**Mycolicibacterium smegmatis guaB1 (GMP reductase)**

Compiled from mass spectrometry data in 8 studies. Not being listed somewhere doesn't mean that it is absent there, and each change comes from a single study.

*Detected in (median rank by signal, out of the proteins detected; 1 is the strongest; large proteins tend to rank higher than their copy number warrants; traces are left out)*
• cultured cells  no. 390 of 2800 (7 studies, 97 to 590)

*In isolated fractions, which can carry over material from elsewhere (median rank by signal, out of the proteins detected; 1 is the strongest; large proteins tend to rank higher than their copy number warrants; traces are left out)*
• cultured cells, soluble fraction  no. 130 of 1600 (1 study)
• cultured cells, ribosomes  no. 870 of 3100 (1 study)